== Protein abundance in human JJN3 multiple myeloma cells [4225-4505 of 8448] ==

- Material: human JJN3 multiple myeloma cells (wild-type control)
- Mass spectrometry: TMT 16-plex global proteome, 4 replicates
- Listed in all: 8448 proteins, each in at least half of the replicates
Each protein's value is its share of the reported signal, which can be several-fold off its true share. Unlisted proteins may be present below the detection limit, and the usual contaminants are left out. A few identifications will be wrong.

- PAXX [Q9BUH6]: 55 ppm
- NAA38 [Q9BRA0]: 55 ppm
- CDC42BPB [Q9Y5S2]: 55 ppm
- COQ3 [Q9NZJ6]: 55 ppm
- TAOK3 [Q9H2K8]: 55 ppm
- TUBGCP4 [Q9UGJ1]: 55 ppm
- RAB33A [Q14088]: 55 ppm
- CEP55 [Q53EZ4]: 55 ppm
- C1orf52 [Q8N6N3]: 55 ppm
- TMEM201 [Q5SNT2]: 55 ppm
- PDP1 [Q9P0J1]: 55 ppm
- MAN2C1 [Q9NTJ4]: 55 ppm
- PAAF1 [Q9BRP4]: 55 ppm
- WDR62 [O43379]: 55 ppm
- FLYWCH1 [Q4VC44]: 55 ppm
- MLYCD [O95822]: 55 ppm
- HERC5 [Q9UII4]: 55 ppm
- GM2A [P17900]: 55 ppm
- CRYBG1 [Q9Y4K1]: 55 ppm
- SDR39U1 [Q9NRG7]: 55 ppm
- PANK4 [Q9NVE7]: 55 ppm
- CEP250 [Q9BV73]: 55 ppm
- EYA3 [Q99504]: 55 ppm
- PTGR3 [Q8N4Q0]: 55 ppm
- SPAG1 [Q07617]: 55 ppm
- RPL7L1 [Q6DKI1]: 55 ppm
- NDE1 [Q9NXR1]: 55 ppm
- LPIN3 [Q9BQK8]: 55 ppm
- CPEB4 [Q17RY0]: 55 ppm
- TBCK [Q8TEA7]: 55 ppm
- SIK3 [Q9Y2K2]: 55 ppm
- CLASRP [Q8N2M8]: 55 ppm
- UBE2J2 [Q8N2K1]: 55 ppm
- MRPS11 [P82912]: 55 ppm
- RPGRIP1 [Q96KN7]: 55 ppm
- AP3M1 [Q9Y2T2]: 55 ppm
- DCTD [P32321]: 55 ppm
- NECTIN1 [Q15223]: 55 ppm
- NOPCHAP1 [Q8N5I9]: 55 ppm
- PRDM1 [O75626]: 54 ppm
- RARS2 [Q5T160]: 54 ppm
- RABGGTA [Q92696]: 54 ppm
- BNIP1 [Q12981]: 54 ppm
- KIF1C [O43896]: 54 ppm
- CD6 [P30203]: 54 ppm
- CCNY [Q8ND76]: 54 ppm
- SKA1 [Q96BD8]: 54 ppm
- TOLLIP [Q9H0E2]: 54 ppm
- ISCA1 [Q9BUE6]: 54 ppm
- POLR2I [P36954]: 54 ppm
- NLRP1 [Q9C000]: 54 ppm
- CERS2 [Q96G23]: 54 ppm
- MAU2 [Q9Y6X3]: 54 ppm
- TNIK [Q9UKE5]: 54 ppm
- TXNDC11 [Q6PKC3]: 54 ppm
- PIP4K2A [P48426]: 54 ppm
- FLI1 [Q01543]: 54 ppm
- TRPT1 [Q86TN4]: 54 ppm
- GSTZ1 [O43708]: 54 ppm
- JMY [Q8N9B5]: 54 ppm
- IPO8 [O15397]: 54 ppm
- XRCC4 [Q13426]: 54 ppm
- CSNK2A1/CSNK2A3 [P68400]: 54 ppm
- RGS1 [Q08116]: 54 ppm
- FHL2 [Q14192]: 54 ppm
- ADA2 [Q9NZK5]: 54 ppm
- RAVER2 [Q9HCJ3]: 54 ppm
- PIH1D1 [Q9NWS0]: 54 ppm
- KDM4A [O75164]: 54 ppm
- NSMCE2 [Q96MF7]: 54 ppm
- SLC39A6 [Q13433]: 54 ppm
- XPNPEP3 [Q9NQH7]: 54 ppm
- TAB1 [Q15750]: 54 ppm
- JAG2 [Q9Y219]: 54 ppm
- GAR1 [Q9NY12]: 54 ppm
- S100A13 [Q99584]: 54 ppm
- PHACTR4 [Q8IZ21]: 54 ppm
- CHTF18 [Q8WVB6]: 54 ppm
- ATP8B2 [P98198]: 54 ppm
- PARP14 [Q460N5]: 54 ppm
- KLC4 [Q9NSK0]: 54 ppm
- URGCP [Q8TCY9]: 54 ppm
- LDLRAP1 [Q5SW96]: 54 ppm
- KCTD3 [Q9Y597]: 54 ppm
- NAA30 [Q147X3]: 54 ppm
- ZNF276 [Q8N554]: 54 ppm
- SIRT2 [Q8IXJ6]: 54 ppm
- CENPQ [Q7L2Z9]: 54 ppm
- PARP2 [Q9UGN5]: 54 ppm
- MASTL [Q96GX5]: 54 ppm
- ACTR5 [Q9H9F9]: 54 ppm
- GPR108 [Q9NPR9]: 54 ppm
- TXNDC17 [Q9BRA2]: 53 ppm
- FCSK [Q8N0W3]: 53 ppm
- DCAF6 [Q58WW2]: 53 ppm
- DUSP12 [Q9UNI6]: 53 ppm
- CSNK1D [P48730]: 53 ppm
- ZBTB1 [Q9Y2K1]: 53 ppm
- GPAT4 [Q86UL3]: 53 ppm
- GOPC [Q9HD26]: 53 ppm
- SDF2 [Q99470]: 53 ppm
- CDYL2 [Q8N8U2]: 53 ppm
- SEC61B [P60468]: 53 ppm
- DHCR24 [Q15392]: 53 ppm
- PFDN4 [Q9NQP4]: 53 ppm
- GATC [O43716]: 53 ppm
- FPGT [O14772]: 53 ppm
- MYBL2 [P10244]: 53 ppm
- POLR2E [P19388]: 53 ppm
- GSR [P00390]: 53 ppm
- ASH1L [Q9NR48]: 53 ppm
- MAP4K2 [Q12851]: 53 ppm
- NISCH [Q9Y2I1]: 53 ppm
- TRIM11 [Q96F44]: 53 ppm
- CCNB2 [O95067]: 53 ppm
- POLI [Q9UNA4]: 53 ppm
- PI4K2B [Q8TCG2]: 53 ppm
- SNRNP48 [Q6IEG0]: 53 ppm
- ZC3H8 [Q8N5P1]: 53 ppm
- CD59 [P13987]: 53 ppm
- KAT14 [Q9H8E8]: 53 ppm
- STBD1 [O95210]: 53 ppm
- TENT4B [Q8NDF8]: 53 ppm
- VPS26A [O75436]: 53 ppm
- ARIH2 [O95376]: 53 ppm
- PKN2 [Q16513]: 53 ppm
- DDX43 [Q9NXZ2]: 53 ppm
- NEIL2 [Q969S2]: 53 ppm
- ANO6 [Q4KMQ2]: 53 ppm
- FNTA [P49354]: 53 ppm
- PLP2 [Q04941]: 53 ppm
- RABEPK [Q7Z6M1]: 53 ppm
- SGPP1 [Q9BX95]: 53 ppm
- SRSF10 [O75494]: 53 ppm
- PRRC1 [Q96M27]: 53 ppm
- COMTD1 [Q86VU5]: 53 ppm
- SBDS [Q9Y3A5]: 53 ppm
- RNPC3 [Q96LT9]: 53 ppm
- USP42 [Q9H9J4]: 52 ppm
- MEF2C [Q06413]: 52 ppm
- RNF14 [Q9UBS8]: 52 ppm
- THOC7 [Q6I9Y2]: 52 ppm
- SEMA5A [Q13591]: 52 ppm
- PNPO [Q9NVS9]: 52 ppm
- MGAT2 [Q10469]: 52 ppm
- PARP12 [Q9H0J9]: 52 ppm
- ATG3 [Q9NT62]: 52 ppm
- SCFD2 [Q8WU76]: 52 ppm
- KCTD9 [Q7L273]: 52 ppm
- ABHD12 [Q8N2K0]: 52 ppm
- SEPTIN8 [Q92599]: 52 ppm
- NCKIPSD [Q9NZQ3]: 52 ppm
- SNRPB2 [P08579]: 52 ppm
- HLA-F [P30511]: 52 ppm
- TIMM10 [P62072]: 52 ppm
- STIM2 [Q9P246]: 52 ppm
- MAP2K7 [O14733]: 52 ppm
- POMK [Q9H5K3]: 52 ppm
- SMAD5 [Q99717]: 52 ppm
- PPP1R3D [O95685]: 52 ppm
- WDR82 [Q6UXN9]: 52 ppm
- MRPL13 [Q9BYD1]: 52 ppm
- KDSR [Q06136]: 52 ppm
- DEPDC5 [O75140]: 52 ppm
- CEP104 [O60308]: 52 ppm
- GLIS1 [Q8NBF1]: 52 ppm
- EXOG [Q9Y2C4]: 52 ppm
- RALGAPA2 [Q2PPJ7]: 52 ppm
- XXYLT1 [Q8NBI6]: 52 ppm
- CAAP1 [Q9H8G2]: 52 ppm
- LUC7L [Q9NQ29]: 52 ppm
- ADAM22 [Q9P0K1]: 52 ppm
- VPS37B [Q9H9H4]: 52 ppm
- TRIM41 [Q8WV44]: 52 ppm
- HAUS8 [Q9BT25]: 52 ppm
- SMAP1 [Q8IYB5]: 52 ppm
- MAK16 [Q9BXY0]: 52 ppm
- RIMOC1 [A6NDU8]: 52 ppm
- SHKBP1 [Q8TBC3]: 52 ppm
- SHFL [Q9NUL5]: 52 ppm
- S100A10 [P60903]: 52 ppm
- ALDH16A1 [Q8IZ83]: 52 ppm
- MTMR3 [Q13615]: 52 ppm
- STARD5 [Q9NSY2]: 52 ppm
- VEZT [Q9HBM0]: 52 ppm
- TTC7A [Q9ULT0]: 52 ppm
- CRELD2 [Q6UXH1]: 52 ppm
- WDR77 [Q9BQA1]: 51 ppm
- RCCD1 [A6NED2]: 51 ppm
- SLX4 [Q8IY92]: 51 ppm
- NSMCE4A [Q9NXX6]: 51 ppm
- C11orf98 [E9PRG8]: 51 ppm
- MOB3A [Q96BX8]: 51 ppm
- INO80B [Q9C086]: 51 ppm
- ZNF787 [Q6DD87]: 51 ppm
- SUDS3 [Q9H7L9]: 51 ppm
- BLTP1 [Q2LD37]: 51 ppm
- ECT2 [Q9H8V3]: 51 ppm
- STK38 [Q15208]: 51 ppm
- MTMR6 [Q9Y217]: 51 ppm
- HPS3 [Q969F9]: 51 ppm
- EVI5L [Q96CN4]: 51 ppm
- SEC22A [Q96IW7]: 51 ppm
- UBE2J1 [Q9Y385]: 51 ppm
- SPICE1 [Q8N0Z3]: 51 ppm
- LNPK [Q9C0E8]: 51 ppm
- RAB31 [Q13636]: 51 ppm
- CCNH [P51946]: 51 ppm
- DCTN4 [Q9UJW0]: 51 ppm
- MAN2A2 [P49641]: 51 ppm
- DENND4B [O75064]: 51 ppm
- SMYD4 [Q8IYR2]: 51 ppm
- CASP10 [Q92851]: 51 ppm
- GPBP1 [Q86WP2]: 51 ppm
- LRRC58 [Q96CX6]: 51 ppm
- ZFYVE16 [Q7Z3T8]: 51 ppm
- ATP5MG [O75964]: 51 ppm
- ARMCX3 [Q9UH62]: 51 ppm
- ARPC5L [Q9BPX5]: 51 ppm
- FBXL18 [Q96ME1]: 51 ppm
- IL2RG [P31785]: 51 ppm
- LTV1 [Q96GA3]: 51 ppm
- TMEM131L [A2VDJ0]: 51 ppm
- CDS2 [O95674]: 51 ppm
- ATP6V0A1 [Q93050]: 51 ppm
- SAMD1 [Q6SPF0]: 51 ppm
- SCD [O00767]: 51 ppm
- SYNGR2 [O43760]: 51 ppm
- STK11IP [Q8N1F8]: 51 ppm
- CHML [P26374]: 51 ppm
- PYGL [P06737]: 51 ppm
- CEP170B [Q9Y4F5]: 51 ppm
- TTPAL [Q9BTX7]: 51 ppm
- OSBP2 [Q969R2]: 50 ppm
- RPS6KB1 [P23443]: 50 ppm
- MCC [P23508]: 50 ppm
- LZTR1 [Q8N653]: 50 ppm
- ABCC10 [Q5T3U5]: 50 ppm
- ING5 [Q8WYH8]: 50 ppm
- GUK1 [Q16774]: 50 ppm
- CDK4 [P11802]: 50 ppm
- PFDN1 [O60925]: 50 ppm
- GMPPB [Q9Y5P6]: 50 ppm
- RNF123 [Q5XPI4]: 50 ppm
- ORC5 [O43913]: 50 ppm
- CA13 [Q8N1Q1]: 50 ppm
- ACAD10 [Q6JQN1]: 50 ppm
- DROSHA [Q9NRR4]: 50 ppm
- ZNF8 [P17098]: 50 ppm
- BIRC3 [Q13489]: 50 ppm
- WDR76 [Q9H967]: 50 ppm
- HSD17B7 [P56937]: 50 ppm
- STON2 [Q8WXE9]: 50 ppm
- TATDN2 [Q93075]: 50 ppm
- TMC8 [Q8IU68]: 50 ppm
- AP5Z1 [O43299]: 50 ppm
- GINS1 [Q14691]: 50 ppm
- SFRP2 [Q96HF1]: 50 ppm
- BIN2 [Q9UBW5]: 50 ppm
- NSMCE3 [Q96MG7]: 50 ppm
- ABCB6 [Q9NP58]: 50 ppm
- ZFAND1 [Q8TCF1]: 50 ppm
- ABI1 [Q8IZP0]: 50 ppm
- CMIP [Q8IY22]: 50 ppm
- RETREG3 [Q86VR2]: 50 ppm
- GSK3A [P49840]: 50 ppm
- USP1 [O94782]: 50 ppm
- NUMB [P49757]: 50 ppm
- CLIC5 [Q9NZA1]: 50 ppm
- BID [P55957]: 50 ppm
- GSDMD [P57764]: 50 ppm
- HIVEP1 [P15822]: 50 ppm
- CRAT [P43155]: 50 ppm
- GNB4 [Q9HAV0]: 50 ppm
- ANKRD46 [Q86W74]: 49 ppm
- RFX1 [P22670]: 49 ppm
- PPM1L [Q5SGD2]: 49 ppm
- AP3S1 [Q92572]: 49 ppm
- USP33 [Q8TEY7]: 49 ppm
- PTPN9 [P43378]: 49 ppm
- CCDC97 [Q96F63]: 49 ppm